Title: Methylcrotonyl-CoA carboxylase subunit 1 (MCCC1) in Sus scrofa

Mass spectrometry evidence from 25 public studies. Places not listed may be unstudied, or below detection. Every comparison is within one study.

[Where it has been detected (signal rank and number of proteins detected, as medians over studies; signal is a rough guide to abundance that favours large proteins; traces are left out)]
left atrium; #560 of 5200 (1 study)
right atrium; #620 of 5200 (1 study)
granulosa cells; #600 of 3700 (2 studies, 440 to 760)
left ventricle; #720 of 5000 (1 study)
kidney; #620 of 3300 (1 study)
right ventricle; #780 of 5000 (1 study)
anterior pituitary cells; #950 of 6400 (1 study)
heart left ventricle; #670 of 2400 (2 studies, 610 to 740)
heart; #690 of 2400 (1 study)
pituitary gland; #1200 of 6400 (1 study)
liver; #900 of 3700 (2 studies, 580 to 1200)
skeletal muscle; #930 of 3000 (1 study)
glomerulus; #630 of 1400 (1 study)
jejunum; #1100 of 3500 (1 study)
endometrium; #1400 of 5100 (1 study)
ileum; #1200 of 3300 (1 study)
fermented sausage (Sus scrofa with Lactococcus lactis); #960 of 1900 (1 study)
sperm; #960 of 1700 (1 study)
sperm; #1000 of 1800 (1 study)
distal colon; #1400 of 3200 (1 study)
lung; #1700 of 4600 (1 study)
pancreas; #2100 of 6500 (2 studies, 1600 to 2600)
lung; #2100 of 6100 (1 study)
pancreatic ductal organoids; #2500 of 8300 (1 study)
stomach fundus; #1400 of 2400 (1 study)
longissimus dorsi muscle; #2100 of 5100 (1 study)
stomach pylorus; #1800 of 3000 (1 study)
cecum; #2200 of 3500 (1 study)
cerebral cortex; #2600 of 4600 (1 study)
caudate nucleus; #2900 of 5100 (1 study)

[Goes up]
longissimus dorsi muscle of small-body Lijiang pigs; 6 months vs 0 months old, small-body Lijiang pigs: 1.9x (n=3)

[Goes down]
skeletal muscle (tibialis cranialis) of 3.5-month-old pigs; Duchenne muscular dystrophy model (DMD exon 52 deletion) vs wild type: 1.6x (n=3)